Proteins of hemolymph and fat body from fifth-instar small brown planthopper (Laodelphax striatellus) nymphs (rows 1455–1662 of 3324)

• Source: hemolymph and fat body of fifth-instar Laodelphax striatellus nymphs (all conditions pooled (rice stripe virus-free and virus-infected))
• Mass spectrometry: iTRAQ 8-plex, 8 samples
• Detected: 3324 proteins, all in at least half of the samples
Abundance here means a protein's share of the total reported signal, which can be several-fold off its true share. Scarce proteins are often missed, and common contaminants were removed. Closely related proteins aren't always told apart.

rank,id,protein,organism,abundance (%)
1455,Cluster-7591.8276,XP_022187420.1 myotubularin-related protein 9,Nilaparvata lugens,0.014
1456,Cluster-7591.23742,XP_022186518.1 ubiquitin-protein ligase E3C,Nilaparvata lugens,0.014
1457,Cluster-7591.20907,XP_022197976.1 serine..threonine-protein kinase mTOR,Nilaparvata lugens,0.014
1458,Cluster-7591.16184,XP_022187897.1 FIT family protein CG10671,Nilaparvata lugens,0.014
1459,Cluster-7591.2134,XP_022184657.1 LOW QUALITY PROTEIN: vacuolar protein sorting-associated protein 16 homolog,Nilaparvata lugens,0.014
1460,Cluster-9854.1,XP_022188187.1 adenosine deaminase-like,Nilaparvata lugens,0.014
1461,Cluster-7591.9437,XP_022201600.1 venom serine carboxypeptidase-like,Nilaparvata lugens,0.014
1462,Cluster-7591.5420,XP_022204186.1 alpha-2-macroglobulin receptor-associated protein-like,Nilaparvata lugens,0.014
1463,Cluster-7591.21439,,Anopheles gambiae,0.014
1464,Cluster-7591.9006,XP_022185367.1 RNA-binding protein cabeza isoform X2,Nilaparvata lugens,0.014
1465,Cluster-7591.17728,XP_022189383.1 nicalin-like,Nilaparvata lugens,0.014
1466,Cluster-7591.1171,XP_022189004.1 activating signal cointegrator 1 complex subunit 3,Nilaparvata lugens,0.014
1467,Cluster-7591.12834,XP_014241163.1 structural maintenance of chromosomes protein 3,Cimex lectularius,0.014
1468,Cluster-7591.17727,XP_022207712.1 mitochondrial uncoupling protein 4,Nilaparvata lugens,0.014
1469,Cluster-7591.1446,XP_022193109.1 probable tRNA ..guanine..26..-N..2....-dimethyltransferase,Nilaparvata lugens,0.014
1470,Cluster-5160.0,XP_015759266.1 PREDICTED: 26S protease regulatory subunit 10B,Acropora digitifera,0.014
1471,Cluster-7591.13150,XP_009496582.1 hypothetical protein H696_04431,Fonticula alba,0.014
1472,Cluster-10119.1,"AQT27242.1 putative pyruvate carboxylase, partial",Nilaparvata lugens,0.014
1473,Cluster-7591.13886,XP_022196770.1 dnaJ homolog subfamily A member 2-like,Nilaparvata lugens,0.014
1474,Cluster-7591.17039,XP_018897470.1 PREDICTED: uncharacterized protein LOC109030789 isoform X1,Bemisia tabaci,0.014
1475,Cluster-7591.15673,XP_022194569.1 protein lingerer-like,Nilaparvata lugens,0.014
1476,Cluster-7591.4075,XP_022207689.1 RNA-binding protein 1-like,Nilaparvata lugens,0.014
1477,Cluster-7591.1273,XP_022197795.1 protein ABHD16A-like isoform X1,Nilaparvata lugens,0.014
1478,Cluster-7591.20012,APA34044.1 seminal fluid protein,Nilaparvata lugens,0.014
1479,Cluster-7591.4812,"XP_022204006.1 delta..3,5..-Delta..2,4..-dienoyl-CoA isomerase, mitochondrial-like",Nilaparvata lugens,0.014
1480,Cluster-7591.19152,XP_022191139.1 RNA binding protein fox-1 homolog 2,Nilaparvata lugens,0.014
1481,Cluster-7591.13668,XP_022199434.1 vesicle-fusing ATPase 1-like,Nilaparvata lugens,0.014
1482,Cluster-2202.0,CBY13608.1 unnamed protein product,Oikopleura dioica,0.014
1483,Cluster-7591.21594,XP_022199172.1 calsyntenin-1 isoform X1,Nilaparvata lugens,0.014
1484,Cluster-7591.20044,PNF39685.1 putative phosphorylase b kinase regulatory subunit alpha,Cryptotermes secundus,0.014
1485,Cluster-12467.0,AEE63152.1 unknown,Dendroctonus ponderosae,0.014
1486,Cluster-10332.0,XP_022802088.1 eukaryotic translation initiation factor 3 subunit H-like,Stylophora pistillata,0.014
1487,Cluster-7591.8352,XP_014275032.1 heat shock 70 kDa protein cognate 2-like,Halyomorpha halys,0.014
1488,Cluster-6729.0,ELT90770.1 hypothetical protein CAPTEDRAFT_214983,Capitella teleta,0.014
1489,Cluster-7591.20741,XP_022194585.1 actin-related protein 2..3 complex subunit 1A,Nilaparvata lugens,0.014
1490,Cluster-4996.0,KJE92908.1 Rieske iron-sulfur protein 1,Capsaspora owczarzaki,0.014
1491,Cluster-7591.13357,XP_022196624.1 D-aspartate oxidase-like,Nilaparvata lugens,0.014
1492,Cluster-7591.9168,XP_022191100.1 uncharacterized protein LOC111049362,Nilaparvata lugens,0.014
1493,Cluster-6105.0,XP_009494144.1 elongation factor G,Fonticula alba,0.014
1494,Cluster-7591.20943,"XP_022194433.1 leucine-rich PPR motif-containing protein, mitochondrial",Nilaparvata lugens,0.014
1495,Cluster-3773.0,XP_017476654.1 PREDICTED: high-affinity glucose transporter HXT2-like,Rhagoletis zephyria,0.014
1496,Cluster-7591.6765,XP_022188720.1 purine nucleoside phosphorylase,Nilaparvata lugens,0.014
1497,Cluster-5117.0,XP_002163432.1 PREDICTED: T-complex protein 1 subunit gamma-like,Hydra vulgaris,0.014
1498,Cluster-7591.18301,AGU16449.1 cytochrome P450 CYP302A1,Laodelphax striatellus,0.014
1499,Cluster-7591.16006,AGK40920.1 serine protease snake-2,Nilaparvata lugens,0.014
1500,Cluster-7591.8388,AQT27079.1 putative adenylosuccinate synthetase,Nilaparvata lugens,0.014
1501,Cluster-6348.0,XP_022191167.1 alanyl-tRNA editing protein Aarsd1,Nilaparvata lugens,0.014
1502,Cluster-7591.20977,XP_022195457.1 FACT complex subunit spt16,Nilaparvata lugens,0.014
1503,Cluster-3737.0,"XP_018018775.1 PREDICTED: ATP synthase subunit alpha, mitochondrial-like",Hyalella azteca,0.014
1504,Cluster-7591.17667,XP_022201216.1 ATP-binding cassette sub-family F member 3,Nilaparvata lugens,0.014
1505,Cluster-7591.16206,XP_022197411.1 UPF0587 protein C1orf123 homolog isoform X2,Nilaparvata lugens,0.014
1506,Cluster-7591.15747,XP_022207825.1 aminoacyl tRNA synthase complex-interacting multifunctional protein 2 isoform X1,Nilaparvata lugens,0.014
1507,Cluster-7591.9151,XP_022207617.1 glycine receptor subunit alpha-4-like,Nilaparvata lugens,0.013
1508,Cluster-10139.1,XP_022196181.1 transient receptor potential cation channel protein painless,Nilaparvata lugens,0.013
1509,Cluster-7591.23548,AID60315.1 serine protease SP24D,Nilaparvata lugens,0.013
1510,Cluster-7591.7069,XP_022184753.1 putative inorganic phosphate cotransporter isoform X2,Nilaparvata lugens,0.013
1511,Cluster-7591.2441,XP_022188009.1 huntingtin-interacting protein 1 isoform X2,Nilaparvata lugens,0.013
1512,Cluster-7591.13279,XP_022185743.1 eukaryotic translation initiation factor 4B-like,Nilaparvata lugens,0.013
1513,Cluster-7591.13467,XP_014260726.1 uncharacterized protein LOC106673215 isoform X1,Cimex lectularius,0.013
1514,Cluster-10882.0,CCD80733.1 putative atp synthase alpha subunit vacuolar,Schistosoma mansoni,0.013
1515,Cluster-7591.9447,XP_022189146.1 putative inorganic phosphate cotransporter,Nilaparvata lugens,0.013
1516,Cluster-7591.20669,XP_023721843.1 serine..threonine-protein phosphatase 2A 56 kDa regulatory subunit gamma isoform-like isoform X2,Cryptotermes secundus,0.013
1517,Cluster-6042.0,XP_004342189.1 hyaluronan .. mrna binding family protein,Acanthamoeba castellanii,0.013
1518,Cluster-7591.13504,XP_022196811.1 uncharacterized protein LOC111054146,Nilaparvata lugens,0.013
1519,Cluster-7591.12439,XP_023704856.1 dolichyl-diphosphooligosaccharide--protein glycosyltransferase subunit STT3B,Cryptotermes secundus,0.013
1520,Cluster-7591.14684,XP_002134396.1 uncharacterized protein Dpse_GA23040,Drosophila pseudoobscura,0.013
1521,Cluster-7591.16678,XP_022205527.1 DE-cadherin-like,Nilaparvata lugens,0.013
1522,Cluster-6801.2,KZS13471.1 ATP-dependent RNA helicase DDX19B,Daphnia magna,0.013
1523,Cluster-7684.0,XP_003285275.1 allantoicase,Dictyostelium purpureum,0.013
1524,Cluster-7591.6878,XP_022207029.1 guanine nucleotide-binding protein G..o.. subunit alpha,Nilaparvata lugens,0.013
1525,Cluster-7591.15099,XP_023709496.1 nuclear cap-binding protein subunit 1,Cryptotermes secundus,0.013
1526,Cluster-7591.1911,XP_022188539.1 serine..threonine-protein kinase 3 isoform X2,Nilaparvata lugens,0.013
1527,Cluster-7591.12149,XP_022185256.1 translocon-associated protein subunit gamma,Nilaparvata lugens,0.013
1528,Cluster-7591.19682,"XP_018906400.1 PREDICTED: alanine--glyoxylate aminotransferase 2, mitochondrial",Bemisia tabaci,0.013
1529,Cluster-7591.3348,PNF30072.1 Eukaryotic initiation factor 4A-III,Cryptotermes secundus,0.013
1530,Cluster-7591.18946,XP_021913874.1 protein RER1 isoform X2,Zootermopsis nevadensis,0.013
1531,Cluster-7591.13021,XP_022199948.1 lysosomal alpha-mannosidase isoform X2,Nilaparvata lugens,0.013
1532,Cluster-7591.5112,XP_022191427.1 maltase A3-like isoform X2,Nilaparvata lugens,0.013
1533,Cluster-7591.11863,XP_022187739.1 serine..arginine-rich splicing factor 7-like isoform X1,Nilaparvata lugens,0.013
1534,Cluster-7591.2853,XP_014278313.1 integrin-linked protein kinase,Halyomorpha halys,0.013
1535,Cluster-11224.0,XP_019536601.1 PREDICTED: monocarboxylate transporter 10-like,Aedes albopictus,0.013
1536,Cluster-7591.20228,"PSN48907.1 3'..2'..,5'-bisphosphate nucleotidase 1",Blattella germanica,0.013
1537,Cluster-1020.0,XP_014161046.1 60S ribosomal protein L32,Sphaeroforma arctica,0.013
1538,Cluster-1277.0,"KRX97247.1 Acetyl-CoA acetyltransferase, mitochondrial",Trichinella pseudospiralis,0.013
1539,Cluster-5982.0,XP_002602280.1 hypothetical protein BRAFLDRAFT_279545,Branchiostoma floridae,0.013
1540,Cluster-7591.2418,XP_022188383.1 NADH dehydrogenase [ubiquinone] 1 alpha subcomplex assembly factor 3,Nilaparvata lugens,0.013
1541,Cluster-7591.405,"XP_022188870.1 alpha-1,3..1,6-mannosyltransferase ALG2",Nilaparvata lugens,0.013
1542,Cluster-5082.0,PRP89639.1 hypothetical protein PROFUN_00903,Planoprotostelium fungivorum,0.013
1543,Cluster-7591.11661,XP_022197316.1 putative phospholipase B-like 2,Nilaparvata lugens,0.013
1544,Cluster-7591.16653,XP_022184394.1 protein takeout-like isoform X2,Nilaparvata lugens,0.013
1545,Cluster-7591.13522,XP_022197365.1 integrin alpha-PS1,Nilaparvata lugens,0.013
1546,Cluster-6471.2,XP_003104714.1 hypothetical protein CRE_23944,Caenorhabditis remanei,0.013
1547,Cluster-7591.8203,XP_022189665.1 uncharacterized protein LOC111048116,Nilaparvata lugens,0.013
1548,Cluster-7591.991,XP_022186367.1 mitochondrial import inner membrane translocase subunit TIM14-like isoform X2,Nilaparvata lugens,0.013
1549,Cluster-3052.0,XP_022204590.1 uncharacterized protein LOC111061212 isoform X1,Nilaparvata lugens,0.013
1550,Cluster-7591.6706,XP_022193101.1 pyridoxal-dependent decarboxylase domain-containing protein 1 isoform X1,Nilaparvata lugens,0.013
1551,Cluster-7591.16250,XP_014270187.1 actin-like protein 6B,Halyomorpha halys,0.013
1552,Cluster-7591.2673,"XP_022194361.1 C-1-tetrahydrofolate synthase, cytoplasmic",Nilaparvata lugens,0.013
1553,Cluster-7591.8800,AFU86439.1 cytochrome P450 CYP6FJ1v2,Laodelphax striatellus,0.013
1554,Cluster-7591.20898,XP_022189713.1 LOW QUALITY PROTEIN: DNA replication licensing factor MCM4-like,Nilaparvata lugens,0.013
1555,Cluster-7591.18421,XP_022187722.1 ubiquitin conjugation factor E4 A,Nilaparvata lugens,0.013
1556,Cluster-7591.12789,XP_022203648.1 plastin-2,Nilaparvata lugens,0.013
1557,Cluster-7591.13643,XP_023718776.1 tolloid-like protein 1,Cryptotermes secundus,0.013
1558,Cluster-7591.14330,AQT27192.1 putative L-asparaginase,Nilaparvata lugens,0.013
1559,Cluster-2204.0,XP_011269299.1 PREDICTED: glutaredoxin-C4 isoform X1,Camponotus floridanus,0.013
1560,Cluster-7591.3950,XP_022187299.1 uncharacterized protein LOC111046112,Nilaparvata lugens,0.013
1561,Cluster-3512.0,XP_014216860.1 40S ribosomal protein S20,Copidosoma floridanum,0.013
1562,Cluster-5638.0,XP_004364200.1 translation initiation factor 4C,Capsaspora owczarzaki,0.013
1563,Cluster-7591.13104,XP_022198784.1 sialin,Nilaparvata lugens,0.013
1564,Cluster-7591.1724,XP_022196673.1 growth arrest and DNA damage-inducible proteins-interacting protein 1,Nilaparvata lugens,0.013
1565,Cluster-7591.17501,AGN52753.1 cytochrome P450,Laodelphax striatellus,0.013
1566,Cluster-7591.19876,XP_022191645.1 probable phospholipid-transporting ATPase IA isoform X3,Nilaparvata lugens,0.013
1567,Cluster-7591.16919,XP_022197231.1 uncharacterized protein LOC111054469,Nilaparvata lugens,0.013
1568,Cluster-7591.13109,"XP_022207653.1 28S ribosomal protein S29, mitochondrial",Nilaparvata lugens,0.013
1569,ATP17,"sp_Q06405_ATPK_YEAST ATP synthase subunit f, mitochondrial",Saccharomyces cerevisiae,0.013
1570,Cluster-7591.10267,XP_022199895.1 S-phase kinase-associated protein 1,Nilaparvata lugens,0.013
1571,Cluster-5170.0,XP_022196537.1 syntaxin-1A isoform X3,Nilaparvata lugens,0.013
1572,Cluster-7591.18423,XP_022206141.1 FAS-associated factor 1,Nilaparvata lugens,0.013
1573,Cluster-7591.21639,XP_022198831.1 WD repeat-containing protein 61,Nilaparvata lugens,0.013
1574,Cluster-7591.19847,XP_022203819.1 DNA-directed RNA polymerase II subunit RPB3,Nilaparvata lugens,0.013
1575,Cluster-7591.3096,XP_022194980.1 multiple inositol polyphosphate phosphatase 1-like,Nilaparvata lugens,0.013
1576,Cluster-7591.11374,XP_018905631.1 PREDICTED: proteasome subunit beta type-3,Bemisia tabaci,0.013
1577,Cluster-7591.13657,XP_022200879.1 membrane-associated protein Hem-like,Nilaparvata lugens,0.013
1578,Cluster-7591.12523,XP_022202228.1 diphthine--ammonia ligase,Nilaparvata lugens,0.013
1579,Cluster-7591.14875,XP_022196144.1 glycosylated lysosomal membrane protein-like,Nilaparvata lugens,0.013
1580,Cluster-7591.16289,AFU86445.1 cytochrome P450 CYP6BD10v2,Laodelphax striatellus,0.013
1581,Cluster-7591.2722,XP_022207644.1 protein dopey-1,Nilaparvata lugens,0.013
1582,Cluster-7591.5951,"XP_002424551.1 collagen alpha-1, IV, chain precursor, putative",Pediculus humanus,0.013
1583,Cluster-7591.20663,"XP_022206553.1 28S ribosomal protein S10, mitochondrial-like",Nilaparvata lugens,0.013
1584,Cluster-11969.0,AQT27120.1 putative pyrroline-5-carboxylate reductase,Nilaparvata lugens,0.013
1585,Cluster-7591.19271,PNF22379.1 Myotubularin-related protein 2,Cryptotermes secundus,0.013
1586,Cluster-7591.11925,"XP_022184807.1 10 kDa heat shock protein, mitochondrial-like",Nilaparvata lugens,0.013
1587,Cluster-7591.6213,"XP_022185751.1 hydroxyacylglutathione hydrolase, mitochondrial-like",Nilaparvata lugens,0.013
1588,Cluster-7591.12186,XP_022207083.1 gamma-glutamyl hydrolase A-like,Nilaparvata lugens,0.013
1589,Cluster-7591.7275,XP_022195344.1 LOW QUALITY PROTEIN: proteasome subunit beta type-7-like,Nilaparvata lugens,0.013
1590,Cluster-7591.21047,XP_022203961.1 pyridine nucleotide-disulfide oxidoreductase domain-containing protein 1,Nilaparvata lugens,0.013
1591,Cluster-7591.12964,XP_022184215.1 protein windpipe-like,Nilaparvata lugens,0.013
1592,Cluster-7591.16896,XP_022198302.1 valine--tRNA ligase isoform X3,Nilaparvata lugens,0.013
1593,Cluster-7591.10062,"EEB16959.1 serine..threonine-protein phosphatase PP-V, putative",Pediculus humanus,0.013
1594,Cluster-11983.0,XP_004345458.2 geranyltranstransferase,Capsaspora owczarzaki,0.013
1595,Cluster-1971.1,"XP_014661557.1 PREDICTED: 2,3-bisphosphoglycerate-independent phosphoglycerate mutase-like",Priapulus caudatus,0.013
1596,Cluster-12714.0,"CUI14576.1 cytochrome-b5 reductase, putative",Bodo saltans,0.013
1597,Cluster-2109.0,XP_004365030.1 proteasome 26S subunit,Capsaspora owczarzaki,0.013
1598,Cluster-7591.16141,XP_023722975.1 polypyrimidine tract-binding protein 1 isoform X3,Cryptotermes secundus,0.013
1599,Cluster-11781.0,XP_003389589.1 PREDICTED: acyl-coenzyme A thioesterase 13-like,Amphimedon queenslandica,0.013
1600,Cluster-3556.0,"XP_022196730.1 cytochrome c oxidase subunit 4, mitochondrial-like",Nilaparvata lugens,0.012
1601,Cluster-7591.15499,XP_022190561.1 LOW QUALITY PROTEIN: MOG interacting and ectopic P-granules protein 1,Nilaparvata lugens,0.012
1602,Cluster-7591.13580,"XP_022188276.1 asparagine--tRNA ligase, cytoplasmic isoform X1",Nilaparvata lugens,0.012
1603,Cluster-7591.17696,XP_018912404.1 PREDICTED: glucosidase 2 subunit beta,Bemisia tabaci,0.012
1604,Cluster-6641.0,"XP_021950086.1 cytochrome c peroxidase, mitochondrial-like",Folsomia candida,0.012
1605,Cluster-7591.13032,PNF16241.1 Nascent polypeptide-associated complex subunit alpha,Cryptotermes secundus,0.012
1606,Cluster-7591.17223,XP_022193356.1 activator of 90 kDa heat shock protein ATPase homolog 1-like,Nilaparvata lugens,0.012
1607,Cluster-5969.0,XP_022201776.1 synembryn-A-like,Nilaparvata lugens,0.012
1608,Cluster-8906.0,"KXJ28819.1 Cytochrome c oxidase subunit 5A, mitochondrial",Exaiptasia pallida,0.012
1609,Cluster-997.0,"XP_022188581.1 evolutionarily conserved signaling intermediate in Toll pathway, mitochondrial",Nilaparvata lugens,0.012
1610,Cluster-7591.14451,XP_022184372.1 maspardin-like,Nilaparvata lugens,0.012
1611,Cluster-7591.18546,XP_022192799.1 uncharacterized protein LOC111050753,Nilaparvata lugens,0.012
1612,Cluster-4522.0,KDR11422.1 Beta-centractin,Zootermopsis nevadensis,0.012
1613,Cluster-1321.0,"XP_022186362.1 probable 2-oxoglutarate dehydrogenase E1 component DHKTD1 homolog, mitochondrial",Nilaparvata lugens,0.012
1614,Cluster-7591.7423,XP_022195096.1 uncharacterized protein LOC111052661 isoform X2,Nilaparvata lugens,0.012
1615,Cluster-7591.11338,XP_022187443.1 tenascin-like,Nilaparvata lugens,0.012
1616,Cluster-8153.0,XP_018912290.1 PREDICTED: protein lethal..2.. giant larvae-like,Bemisia tabaci,0.012
1617,Cluster-7591.9523,XP_022201250.1 ubiquitin-conjugating enzyme E2 H,Nilaparvata lugens,0.012
1618,Cluster-7591.14466,XP_022195827.1 uncharacterized protein LOC111053283,Nilaparvata lugens,0.012
1619,Cluster-7591.13370,"XP_022201876.1 phosphoenolpyruvate carboxykinase, cytosolic",Nilaparvata lugens,0.012
1620,Cluster-7591.8461,XP_022200589.1 nucleoprotein TPR-like,Nilaparvata lugens,0.012
1621,Cluster-7591.12525,XP_022201478.1 COP9 signalosome complex subunit 6,Nilaparvata lugens,0.012
1622,Cluster-7591.2785,XP_022184493.1 furin-like protease 2,Nilaparvata lugens,0.012
1623,Cluster-7591.3401,XP_023723485.1 calcium..calmodulin-dependent protein kinase type 1 isoform X2,Cryptotermes secundus,0.012
1624,Cluster-7591.12730,"PNF32700.1 hypothetical protein B7P43_G12963, partial",Cryptotermes secundus,0.012
1625,Cluster-10824.1,KCV72623.1 40S ribosomal protein,Fonticula alba,0.012
1626,Cluster-7591.23191,"XP_022185794.1 isoleucine--tRNA ligase, mitochondrial",Nilaparvata lugens,0.012
1627,Cluster-7591.4825,"XP_022207046.1 RPII140-upstream gene protein, partial",Nilaparvata lugens,0.012
1628,Cluster-7591.9420,XP_022190533.1 putative RNA-binding protein 15,Nilaparvata lugens,0.012
1629,Cluster-7591.2277,XP_022187615.1 LOW QUALITY PROTEIN: gamma-butyrobetaine dioxygenase-like,Nilaparvata lugens,0.012
1630,Cluster-11722.0,KHJ91473.1 glycine cleavage system H protein,Oesophagostomum dentatum,0.012
1631,Cluster-9473.0,PFX32032.1 26S proteasome non-ATPase regulatory subunit 12,Stylophora pistillata,0.012
1632,Cluster-4008.0,KCV67679.1 hypothetical protein H696_05789,Fonticula alba,0.012
1633,Cluster-7591.5100,"XP_022190269.1 pumilio homolog 2-like, partial",Nilaparvata lugens,0.012
1634,Cluster-7591.19899,XP_012550244.1 annexin IX isoform X1,Bombyx mori,0.012
1635,Cluster-7591.7536,XP_022185160.1 NAD-dependent protein deacetylase sirtuin-2-like,Nilaparvata lugens,0.012
1636,Cluster-7591.12899,XP_022206170.1 plasminogen activator inhibitor 1 RNA-binding protein-like,Nilaparvata lugens,0.012
1637,Cluster-7591.20568,XP_022207668.1 ribosomal L1 domain-containing protein 1-like,Nilaparvata lugens,0.012
1638,Cluster-7591.7540,XP_022187058.1 insulin-like growth factor-binding protein complex acid labile subunit,Nilaparvata lugens,0.012
1639,Cluster-7591.12628,XP_022194629.1 methyltransferase-like protein 13,Nilaparvata lugens,0.012
1640,Cluster-7591.8372,"XP_022188196.1 transmembrane protein 11-A, mitochondrial-like",Nilaparvata lugens,0.012
1641,Cluster-7591.1751,XP_022187492.1 transmembrane protein 131,Nilaparvata lugens,0.012
1642,Cluster-7591.19725,XP_022205088.1 Golgi integral membrane protein 4-like,Nilaparvata lugens,0.012
1643,Cluster-7591.10461,XP_022189091.1 RNA-binding protein Nova-1,Nilaparvata lugens,0.012
1644,Cluster-7591.17245,XP_022191655.1 putative peptidyl-prolyl cis-trans isomerase dodo isoform X1,Nilaparvata lugens,0.012
1645,Cluster-7591.11380,XP_022197771.1 acyl-CoA Delta..11.. desaturase-like,Nilaparvata lugens,0.012
1646,Cluster-3297.0,OWF36967.1 60S ribosomal protein L8,Mizuhopecten yessoensis,0.012
1647,Cluster-7591.14743,"XP_022198190.1 nucleolar GTP-binding protein 1-like, partial",Nilaparvata lugens,0.012
1648,Cluster-4543.0,"XP_022197838.1 28S ribosomal protein S34, mitochondrial",Nilaparvata lugens,0.012
1649,Cluster-7591.18453,XP_022196873.1 uncharacterized protein LOC111054203,Nilaparvata lugens,0.012
1650,Cluster-7591.13232,XP_022184763.1 xaa-Pro dipeptidase,Nilaparvata lugens,0.012
1651,Cluster-11747.0,"AQT27113.1 putative homoserine kinase, partial",Nilaparvata lugens,0.012
1652,Cluster-7591.15103,XP_022200969.1 protein FAM151B,Nilaparvata lugens,0.012
1653,Cluster-7591.11798,XP_022203636.1 dnaJ homolog subfamily B member 12,Nilaparvata lugens,0.012
1654,Cluster-7591.18124,XP_022192970.1 UMP-CMP kinase,Nilaparvata lugens,0.012
1655,Cluster-10945.0,"XP_022184655.1 zinc finger FYVE domain-containing protein 1-like, partial",Nilaparvata lugens,0.012
1656,Cluster-8761.2,"CRK98177.1 CLUMA_CG011542, isoform A",Clunio marinus,0.012
1657,Cluster-7591.16473,XP_022193613.1 uncharacterized protein LOC111051406 isoform X2,Nilaparvata lugens,0.012
1658,Cluster-7591.7619,AFA41504.1 tar RNA binding protein-like protein,Laodelphax striatellus,0.012
1659,Cluster-9823.0,XP_021339616.1 60S ribosomal protein L3-B-like,Mizuhopecten yessoensis,0.012
1660,Cluster-7591.16821,XP_022188392.1 probable ATP-dependent RNA helicase DDX46,Nilaparvata lugens,0.012
1661,Cluster-7591.15971,KDR18974.1 Pre-mRNA-processing factor 6,Zootermopsis nevadensis,0.012
1662,Cluster-7591.15475,"XP_022185053.1 ubiquinone biosynthesis protein COQ9, mitochondrial",Nilaparvata lugens,0.012